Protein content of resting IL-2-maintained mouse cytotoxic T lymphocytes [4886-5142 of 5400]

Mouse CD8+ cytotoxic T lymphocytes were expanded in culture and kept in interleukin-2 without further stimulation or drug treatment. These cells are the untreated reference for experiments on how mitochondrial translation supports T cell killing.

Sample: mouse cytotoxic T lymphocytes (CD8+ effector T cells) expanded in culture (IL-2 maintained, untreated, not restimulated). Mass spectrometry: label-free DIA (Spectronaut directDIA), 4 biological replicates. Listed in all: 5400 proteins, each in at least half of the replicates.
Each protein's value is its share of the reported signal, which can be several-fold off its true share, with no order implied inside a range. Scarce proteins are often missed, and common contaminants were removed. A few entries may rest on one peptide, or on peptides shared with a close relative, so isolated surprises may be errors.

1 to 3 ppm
Putative protein-lysine deacylase ABHD14B (Abhd14b); ADP-ribosylation factor-like protein 6-interacting protein 6 (Arl6ip6); Bromodomain-containing protein 8 (Brd8); Complement C4-B (C4b); CREB-regulated transcription coactivator 2 (Crtc2); ERO1-like protein beta (Ero1b); Family with sequence similarity 98, member C (Fam98c); Forkhead box protein O1 (Foxo1); Galactose mutarotase (Galm); Non-lysosomal glucosylceramidase (Gba2); N-acetylglucosamine-1-phosphotransferase subunits alpha/beta (Gnptab); BLOC-2 complex member HPS6 (Hps6); Inverted formin-2 (Inf2); Potassium voltage-gated channel subfamily A member 10 (Kcna10); Leptin receptor gene-related protein (Leprot); Chromatin modification-related protein MEAF6 (Meaf6); Mediator of RNA polymerase II transcription subunit 27 (Med27); ELM2 and Myb/SANT-like domain-containing 1 (Mideas).
Nucleoside diphosphate kinase, mitochondrial (Nme4); Nuclear speckle splicing regulatory protein 1 (Nsrp1); PAXIP1-associated glutamate-rich protein 1A (Pagr1a); DNA-directed RNA polymerases I and III subunit RPAC2 (Polr1d); UPF0729 protein C18orf32 homolog (Q91WE4); RNA-binding motif protein, X chromosome (Rbmx); RAB11-binding protein RELCH (Relch); Regulator of cell cycle RGCC (Rgcc); Snf2-related CREBBP activator protein (Srcap); Transmembrane protein 35B (Tmem35b); Tripartite motif-containing protein 12A (Trim12a); NEDD8-conjugating enzyme UBE2F (Ube2f); RING finger protein unkempt homolog (Unk); Upstream stimulatory factor 1 (Usf1/Usf2); Zinc finger CCHC domain-containing protein 10 (Zcchc10); Zinc finger protein ZFP2 (Zfp2/Znf182); Zinc finger protein 740 (Znf740).

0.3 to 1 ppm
Acyl-CoA-binding domain-containing protein 6 (Acbd6); Acetyl-coenzyme A synthetase 2-like, mitochondrial (Acss1); 1-acyl-sn-glycerol-3-phosphate acyltransferase delta (Agpat4); Transcription factor Gibbin (Ahdc1); A-kinase anchor protein 8-like (Akap8l); AKT-interacting protein (Aktip); Activating molecule in BECN1-regulated autophagy protein 1 (Ambra1); Protein angel homolog 2 (Angel2); AP-1 complex subunit sigma-3 (Ap1s3); AT-rich interactive domain-containing protein 4B (Arid4b); ARL14 effector protein (Arl14ep); Ankyrin repeat and SOCS box protein 6 (Asb6); ATPase family, AAA domain-containing 2B (Atad2b); Cysteine protease ATG4A (Atg4a); Serine/threonine-protein kinase ATR (Atr); BAG family molecular chaperone regulator 3 (Bag3); Biogenesis of lysosome-related organelles complex 1 subunit 6 (Bloc1s6); BCL2/adenovirus E1B 19 kDa protein-interacting protein 2 (Bnip2); BolA-like protein 3 (Bola3).
Serine hydrolase BPHL (Bphl); Breast cancer metastasis-suppressor 1 homolog (Brms1); BSD domain-containing protein 1 (Bsdc1); C2 domain-containing protein 5 (C2cd5); Calcium-binding protein 39-like (Cab39l); Protein CASC3 (Casc3); Caspase-2 (Casp2); Coiled-coil domain-containing protein 137 (Ccdc137); Coiled-coil domain-containing protein 85C (Ccdc85c); C-C chemokine receptor type 5 (Ccr5); Cadherin-1 (Cdh1); Threonylcarbamoyladenosine tRNA methylthiotransferase (Cdkal1); Cyclin-dependent kinase 4 inhibitor D (Cdkn2d); Centrosomal protein of 63 kDa (Cep63); Centrosomal protein of 85 kDa (Cep85); Claspin (Clspn); CCR4-NOT transcription complex subunit 6-like (Cnot6l); Cysteine-rich PDZ-binding protein (Cript); Macrophage colony-stimulating factor 1 (Csf1).
Granulocyte-macrophage colony-stimulating factor (Csf2); C-terminal-binding protein 2 (Ctbp2); Cystathionine gamma-lyase (Cth); C-X-C chemokine receptor type 4 (Cxcr4); Cytohesin-interacting protein (Cytip); m7GpppN-mRNA hydrolase (Dcp2); Putative hydrolase DDAH2 (Ddah2); Triacylglycerol hydrolase DDHD2 (Ddhd2); Diacylglycerol kinase epsilon (Dgke); Probable ATP-dependent RNA helicase DHX34 (Dhx34); DnaJ homolog subfamily B member 4 (Dnajb4); Dual specificity protein phosphatase (Dusp5); Eukaryotic translation initiation factor 4E-binding protein 1 (Eif4ebp1); Transcription elongation factor 1 homolog (Elof1); ELKS/Rab6-interacting/CAST family member 1 (Erc1); Fanconi anemia core complex-associated protein 100 (Faap100); Acyl-CoA (8-3)-desaturase (Fads1); Oxaloacetate tautomerase Fahd2a, mitochondrial (Fahd2a); Family with sequence similarity 104, member A (Fam104a).
Protein FAM3A (Fam3a); Protein FAM91A1 (Fam91a1); Flt3-interacting zinc finger protein 1 (Fiz1); Forkhead box protein O3 (Foxo3); GA-binding protein subunit beta-1 (Gabpb1); Polypeptide N-acetylgalactosaminyltransferase 3 (Galnt3); GRIP and coiled-coil domain-containing protein 1 (Gcc1); GTPase IMAP family member 6 (Gimap6); Glioma pathogenesis-related protein 1 (Glipr1); Guanine nucleotide-binding protein subunit alpha-11 (Gna11/Gnaq); G patch domain-containing protein 1 (Gpatch1); Glutathione S-transferase Mu 1 (Gstm1/Gstm2/Gstm7/…); Glucoside xylosyltransferase 1 (Gxylt1); HAUS augmin-like complex subunit 8 (Haus8); Homocysteine-responsive endoplasmic reticulum-resident ubiquitin-like domain member 1 protein (Herpud1); Hypermethylated in cancer 2 protein (Hic2); Protein HID1 (Hid1); Hypoxia-inducible factor 1-alpha inhibitor (Hif1an); Adenosine 5'-monophosphoramidase HINT2 (Hint2).
Heme oxygenase 1 (Hmox1); BLOC-2 complex member HPS5 (Hps5); Heat shock factor protein 1 (Hsf1); Interferon-related developmental regulator 1 (Ifrd1); Interleukin-10 (Il10); Interleukin-3 (Il3); Chromatin-remodeling ATPase INO80 (Ino80); Interactor protein for cytohesin exchange factors 1 (Ipcef1); Iron-responsive element-binding protein 2 (Ireb2); Iron-sulfur cluster assembly 1 homolog, mitochondrial (Isca1); KICSTOR complex protein ITFG2 (Itfg2); Integrin beta-1-binding protein 1 (Itgb1bp1); BTB/POZ domain-containing protein KCTD5 (Kctd5); ER lumen protein-retaining receptor 1 (Kdelr1); Lysine-specific demethylase 6B (Kdm6b); Natural killer cells antigen CD94 (Klrd1); Histone-lysine N-methyltransferase 2A (Kmt2a); Histone-lysine N-methyltransferase 2D (Kmt2d); KICSTOR complex protein kaptin (Kptn).
La ribonucleoprotein domain family, member 1B (Larp1b); Lysocardiolipin acyltransferase 1 (Lclat1); Leukemia inhibitory factor (Lif); Hormone-sensitive lipase (Lipe); Acyl-CoA:lysophosphatidylglycerol acyltransferase 1 (Lpgat1); Leucine-rich repeat-containing protein 34 (Lrrc34); Leucine-rich repeat flightless-interacting protein 2 (Lrrfip2); Leucine-rich repeat serine/threonine-protein kinase 1 (Lrrk1); Protein LSM14 homolog B (Lsm14b); Lysozyme C-1 (Lyz1); Alpha-mannosidase 2x (Man2a2); Mitogen-activated protein kinase kinase kinase 2 (Map3k2); Guanine nucleotide exchange factor DBS (Mcf2l); Calcium uniporter protein, mitochondrial (Mcu); Myeloid/lymphoid or mixed-lineage leukemia (Mllt6); Target of rapamycin complex subunit LST8 (Mlst8); M-phase phosphoprotein 8 (Mphosph8); Large ribosomal subunit protein mL42 (Mrpl42); Small ribosomal subunit protein uS14m (Mrps14).
Myocardin-related transcription factor A (Mrtfa); ATP synthase F(0) complex subunit a (Mtatp6); Translation initiation factor IF-2, mitochondrial (Mtif2); Phosphatidylinositol-3,5-bisphosphate 3-phosphatase MTMR14 (Mtmr14); Protein MTSS 1 (Mtss1); Myeloid-associated differentiation marker (Myadm); Unconventional myosin-VI (Myo6); SOSS complex subunit B1 (Nabp2); Glutamine-dependent NAD(+) synthetase (Nadsyn1); N-acetylglucosamine-1-phosphodiester alpha-N-acetylglucosaminidase (Nagpa); N-acylneuraminate-9-phosphatase (Nanp); F-box only protein 50 (Nccrp1); Nucleolus and neural progenitor protein (Nepro); Nuclear factor of activated T-cells, cytoplasmic 3 (Nfatc3); NKAP-like protein (Nkapl/Nkap); Iron-sulfur cluster transfer protein NUBPL (Nubpl); Peroxisomal coenzyme A diphosphatase NUDT7 (Nudt7); Kinetochore protein Nuf2 (Nuf2); Oxysterol-binding protein (Osbpl7).
Poly(A) polymerase gamma (Papolg); Progestin and adipoQ receptor family member 4 (Paqr4); [Pyruvate dehydrogenase [acetyl-transferring]]-phosphatase 2, mitochondrial (Pdp2); Glucose 1,6-bisphosphate synthase (Pgm2l1); Probable thioesterase PNKD (Pnkd); Protein O-glucosyltransferase 3 (Poglut3); DNA-directed RNA polymerase III subunit RPC2 (Polr3b); DNA-directed RNA polymerase III subunit RPC4 (Polr3d); Serine/threonine-protein phosphatase 4 regulatory subunit 1 (Ppp4r1); Lysosomal thioesterase PPT2 (Ppt2); PRKR-interacting protein 1 (Prkrip1); Receptor-type tyrosine-protein phosphatase alpha (Ptpra); Uncharacterized protein C3orf38 homolog (Q3TTL0); UPF0711 protein C18orf21 homolog (Q5XFZ0); Ester hydrolase C11orf54 homolog (Q91V76); UPF0538 protein C2orf76 homolog (Q9CRW3); R3H and coiled-coil domain-containing protein 1 (R3hcc1); Ran-binding protein 10 (Ranbp10); RCC1 and BTB domain-containing protein 2 (Rcbtb2).
Rho-related GTP-binding protein RhoC (Rhoc); E3 ubiquitin-protein ligase RNF115 (Rnf115); E3 ubiquitin-protein ligase RNF123 (Rnf123); Protein XRP2 (Rp2); Ribonuclease P protein subunit p14 (Rpp14); RUN and FYVE domain-containing protein 1 (Rufy1); Selenoprotein W (Selenow); Histone-lysine N-methyltransferase SETD2 (Setd2); Vesicle transport protein SFT2B (Sft2d2); SAGA-associated factor 29 (Sgf29); Sialate O-acetylesterase (Siae); Paired amphipathic helix protein Sin3b (Sin3b); SIN3-HDAC complex-associated factor (Sinhcaf); NAD-dependent protein deacylase sirtuin-6 (Sirt6); SLAIN motif-containing protein 2 (Slain2); Histone RNA hairpin-binding protein (Slbp); Natural resistance-associated macrophage protein 2 (Slc11a2); Neutral amino acid transporter A (Slc1a4); Kidney mitochondrial carrier protein 1 (Slc25a30).
Mitochondrial glutathione transporter SLC25A40 (Slc25a40); UDP-N-acetylglucosamine transporter (Slc35a3); Solute carrier family 35 member F2 (Slc35f2); Metal cation symporter ZIP14 (Slc39a14); Choline transporter-like protein 4 (Slc44a4); Cationic amino acid transporter 3 (Slc7a3); Sarcolemmal membrane-associated protein (Slmap); Beta-2-syntrophin (Sntb2); Spartin (Spart); Msx2-interacting protein (Spen); Sphingosine kinase 2 (Sphk2); Transcriptional adapter 1 (Tada1); Transcription initiation factor TFIID subunit 7 (Taf7); G/T mismatch-specific thymine DNA glycosylase (Tdg); 52 kDa repressor of the inhibitor of the protein kinase (Thap12); TLE family member 5 (Tle5); Serine/threonine-protein kinase tousled-like 1 (Tlk1); Protein TMED8 (Tmed8); Transmembrane protein 208 (Tmem208).
Transmembrane protein 245 (Tmem245); Transmembrane protein 70, mitochondrial (Tmem70); Transmembrane protein with metallophosphoesterase domain (Tmppe); Tumor necrosis factor alpha-induced protein 3 (Tnfaip3); Mitochondrial import receptor subunit TOM6 homolog (Tomm6); Activating signal cointegrator 1 (Trip4); Transcription termination factor 1 (Ttf1); Tubulin beta-1 chain (Tubb1); S-adenosyl-L-methionine-dependent tRNA 4-demethylwyosine synthase TYW1 (Tyw1); Ubiquitin-ribosomal protein eL40 fusion protein (Uba52); Ubiquitin-conjugating enzyme E2 R2 (Ube2r2); Ubiquitin carboxyl-terminal hydrolase 30 (Usp30); Vesicle-associated membrane protein 2 (Vamp2); Intermembrane lipid transfer protein VPS13C (Vps13c); WD repeat domain phosphoinositide-interacting protein 4 (Wdr45); WD repeat-containing protein 62 (Wdr62); WD and tetratricopeptide repeats protein 1 (Wdtc1); YY1-associated factor 2 (Yaf2); YEATS domain-containing protein 2 (Yeats2).
Zinc finger and BTB domain-containing protein 11 (Zbtb11); Zinc finger and BTB domain-containing protein 32 (Zbtb32); Zinc finger CCCH type-containing 7B (Zc3h7b); Protein zer-1 homolog (Zer1); AN1-type zinc finger protein 1 (Zfand1); Zinc finger, C3H1-type-containing (Zfc3h1); Zinc finger protein 106 (Znf106); Zinc finger protein 143 (Znf143); Zinc finger protein 24 (Znf24); Zinc finger protein 608 (Znf608); Zinc finger protein 771 (Znf771); Zinc finger protein 800 (Znf800); NFX1-type zinc finger-containing protein 1 (Znfx1).